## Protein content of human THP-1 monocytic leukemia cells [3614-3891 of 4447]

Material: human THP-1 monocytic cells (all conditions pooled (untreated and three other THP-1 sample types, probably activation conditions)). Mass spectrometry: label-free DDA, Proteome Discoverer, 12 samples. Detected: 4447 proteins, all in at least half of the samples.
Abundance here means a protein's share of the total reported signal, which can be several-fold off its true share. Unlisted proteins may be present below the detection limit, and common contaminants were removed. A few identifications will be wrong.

| gene name | amount (ppm) |
| --- | --- |
| NUDCD3 | 5.7 |
| SMAP1 | 5.7 |
| CHMP2A | 5.7 |
| MED20 | 5.7 |
| DDI2 | 5.7 |
| LRMDA | 5.7 |
| CD180 | 5.7 |
| PPP1R2 | 5.6 |
| RBM19 | 5.6 |
| SLC27A2 | 5.6 |
| DNAJC5 | 5.6 |
| TOP3B | 5.6 |
| SLC12A9 | 5.6 |
| DPH5 | 5.6 |
| CD22 | 5.6 |
| LSP1 | 5.6 |
| PARVA | 5.6 |
| ZC3HC1 | 5.6 |
| DHX36 | 5.6 |
| MYADM | 5.6 |
| POLR1A | 5.6 |
| NPC1 | 5.6 |
| NOL10 | 5.6 |
| MRPS26 | 5.5 |
| KDSR | 5.5 |
| RABAC1 | 5.5 |
| PADI2 | 5.5 |
| STAM | 5.5 |
| ELL | 5.5 |
| ZNF148 | 5.5 |
| AFG2B | 5.5 |
| SLC27A4 | 5.5 |
| FOCAD | 5.5 |
| COA6 | 5.5 |
| SLC25A52 | 5.5 |
| MTMR12 | 5.5 |
| ASPSCR1 | 5.5 |
| FAM120B | 5.4 |
| PPP3CB | 5.4 |
| GEMIN2 | 5.4 |
| TGOLN2 | 5.4 |
| FLYWCH2 | 5.4 |
| TLK2 | 5.4 |
| RFX5 | 5.4 |
| SASH3 | 5.4 |
| GCSH | 5.4 |
| TRABD | 5.4 |
| PI4KB | 5.4 |
| ARHGAP35 | 5.4 |
| RNF7 | 5.3 |
| ZWILCH | 5.3 |
| IPO8 | 5.3 |
| ZMYND8 | 5.3 |
| MCRIP1 | 5.3 |
| PPCDC | 5.3 |
| TXNIP | 5.3 |
| LYRM7 | 5.3 |
| KDM2A | 5.3 |
| GALNT1 | 5.3 |
| CCNB1 | 5.3 |
| PALD1 | 5.3 |
| UHRF2 | 5.3 |
| PIP4P2 | 5.3 |
| GBP7 | 5.3 |
| COG1 | 5.3 |
| ZFP36L2 | 5.3 |
| EEFSEC | 5.2 |
| CHAF1B | 5.2 |
| COMMD6 | 5.2 |
| TTC19 | 5.2 |
| PCSK6 | 5.2 |
| ATG9A | 5.2 |
| UBAC1 | 5.2 |
| BAG1 | 5.2 |
| DCAF7 | 5.2 |
| DDB2 | 5.2 |
| OS9 | 5.2 |
| PARL | 5.2 |
| PPIL4 | 5.2 |
| TREX1 | 5.2 |
| METTL1 | 5.2 |
| MBD1 | 5.1 |
| MTHFS | 5.1 |
| ANAPC4 | 5.1 |
| LRRC14 | 5.1 |
| POGLUT1 | 5.1 |
| RAB33A | 5.1 |
| SENP8 | 5.1 |
| UTP6 | 5.1 |
| PUS7 | 5.1 |
| GGA3 | 5.1 |
| WDR75 | 5.1 |
| CCDC9 | 5.1 |
| SHOX2 | 5.1 |
| GIPC3 | 5 |
| COQ10B | 5 |
| PDSS2 | 5 |
| OSBPL3 | 5 |
| DNAJC17 | 5 |
| CAD | 5 |
| BICD2 | 5 |
| TRMT61A | 5 |
| WDR18 | 5 |
| VPS53 | 5 |
| RBCK1 | 5 |
| LNPK | 5 |
| YEATS4 | 5 |
| SLC43A3 | 5 |
| DIS3L2 | 5 |
| RAB4B | 4.9 |
| DHRS3 | 4.9 |
| TNFAIP8 | 4.9 |
| BRAF | 4.9 |
| CSF1R | 4.9 |
| DNAJC13 | 4.9 |
| THTPA | 4.9 |
| WIZ | 4.9 |
| CLEC16A | 4.9 |
| STEEP1 | 4.9 |
| MSH3 | 4.9 |
| DAPK3 | 4.9 |
| TMA7 | 4.9 |
| LMAN2L | 4.9 |
| TMEM205 | 4.8 |
| SLC33A1 | 4.8 |
| LZTFL1 | 4.8 |
| SLC25A44 | 4.8 |
| CEBPD | 4.8 |
| TMUB1 | 4.8 |
| CARD19 | 4.8 |
| DPYD | 4.8 |
| NSUN4 | 4.8 |
| DCUN1D5 | 4.8 |
| LIG3 | 4.8 |
| NCKIPSD | 4.8 |
| ROCK2 | 4.8 |
| OSBPL11 | 4.8 |
| CDK9 | 4.8 |
| HIGD1A | 4.8 |
| ISG20L2 | 4.7 |
| CTCF | 4.7 |
| CENPC | 4.7 |
| MRPL14 | 4.7 |
| GDPGP1 | 4.7 |
| MTF2 | 4.7 |
| EGLN1 | 4.7 |
| REL | 4.7 |
| NPEPL1 | 4.7 |
| LRCH1 | 4.7 |
| MDP1 | 4.7 |
| NUF2 | 4.7 |
| FBXO22 | 4.7 |
| ZFYVE1 | 4.7 |
| RIPK3 | 4.7 |
| TXNRD2 | 4.7 |
| ISY1 | 4.6 |
| SUMF1 | 4.6 |
| MED14 | 4.6 |
| ST3GAL1 | 4.6 |
| CD300A | 4.6 |
| JMJD6 | 4.6 |
| METTL26 | 4.6 |
| DGUOK | 4.6 |
| JUND | 4.6 |
| CHCHD1 | 4.6 |
| UBE3A | 4.6 |
| NEDD8 | 4.6 |
| RELB | 4.6 |
| SLC66A2 | 4.6 |
| ARMCX3 | 4.5 |
| MAD2L1 | 4.5 |
| CCDC86 | 4.5 |
| RCL1 | 4.5 |
| CLN5 | 4.5 |
| BMS1 | 4.5 |
| TEFM | 4.5 |
| UNC93B1 | 4.5 |
| MTFP1 | 4.5 |
| LIMD2 | 4.5 |
| LILRA2 | 4.5 |
| TAF4 | 4.5 |
| CFL2 | 4.5 |
| HMG20A | 4.5 |
| MAEA | 4.5 |
| YTHDC2 | 4.5 |
| AGTRAP | 4.5 |
| PAPSS2 | 4.5 |
| MED17 | 4.5 |
| POP4 | 4.5 |
| ANAPC5 | 4.4 |
| TRIP10 | 4.4 |
| PRRC2A | 4.4 |
| GLTP | 4.4 |
| FXN | 4.4 |
| DHPS | 4.4 |
| ENDOG | 4.4 |
| PARP4 | 4.4 |
| LLPH | 4.4 |
| PPP1R14B | 4.4 |
| NDUFAF6 | 4.4 |
| GTPBP10 | 4.4 |
| ADPRH | 4.4 |
| CRNKL1 | 4.4 |
| GTF2E2 | 4.4 |
| UBAP2 | 4.3 |
| WDR55 | 4.3 |
| QRSL1 | 4.3 |
| TMEM160 | 4.3 |
| NCDN | 4.3 |
| CTBS | 4.3 |
| PIAS1 | 4.3 |
| CCNC | 4.3 |
| ANKRD13D | 4.3 |
| UTP23 | 4.3 |
| SNX30 | 4.3 |
| SH3TC1 | 4.3 |
| POLD2 | 4.3 |
| IRAK3 | 4.3 |
| MMAA | 4.2 |
| MED27 | 4.2 |
| PRMT9 | 4.2 |
| NCALD | 4.2 |
| STEAP3 | 4.2 |
| RAPGEF1 | 4.2 |
| ZW10 | 4.2 |
| COMMD1 | 4.2 |
| ETFDH | 4.2 |
| CDC40 | 4.2 |
| ZFP91 | 4.2 |
| RFC1 | 4.2 |
| PEX6 | 4.2 |
| RNF220 | 4.2 |
| OGFRL1 | 4.2 |
| SCAF4 | 4.2 |
| TJAP1 | 4.2 |
| ZC3H7A | 4.1 |
| YRDC | 4.1 |
| VIPAS39 | 4.1 |
| CLP1 | 4.1 |
| SIRT2 | 4.1 |
| OSBPL1A | 4.1 |
| RDH14 | 4.1 |
| C5AR1 | 4.1 |
| FOXJ3 | 4.1 |
| AAGAB | 4.1 |
| BET1 | 4.1 |
| EEF2K | 4.1 |
| SNRNP27 | 4.1 |
| TASOR | 4.1 |
| GYG1 | 4.1 |
| CKAP4 | 4.1 |
| DPM3 | 4.1 |
| MEN1 | 4.1 |
| SAMD1 | 4.1 |
| ACCS | 4.1 |
| RNF11 | 4 |
| NCOA2 | 4 |
| NSD3 | 4 |
| RPRD2 | 4 |
| MED16 | 4 |
| ATPAF2 | 4 |
| GMEB2 | 4 |
| LPXN | 4 |
| RIOK2 | 4 |
| RUNX2 | 4 |
| GOLGA5 | 4 |
| WDR45B | 4 |
| MAP7D1 | 4 |
| REXO4 | 4 |
| TAF7 | 3.9 |
| INTS13 | 3.9 |
| FERMT2 | 3.9 |
| HDAC9 | 3.9 |
| GABPA | 3.9 |
| ATXN2 | 3.9 |
| TIMP1 | 3.9 |
| KLC4 | 3.9 |
| SNX8 | 3.9 |